Title: Chlorocebus sabaeus SERPINE1 mRNA binding protein 1 (SERBP1)

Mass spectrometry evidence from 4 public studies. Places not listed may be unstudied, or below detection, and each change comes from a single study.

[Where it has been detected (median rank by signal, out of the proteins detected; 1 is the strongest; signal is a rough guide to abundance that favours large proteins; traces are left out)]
- COS-7 cells [rank 190 of 7900 (1 study)]
- Vero E6 cells (Chlorocebus sabaeus with Severe acute respiratory syndrome coronavirus 2) [rank 160 of 4400 (3 studies, 120 to 460)]
- Vero E6 cells [rank 470 of 5100 (2 studies, 120 to 810)]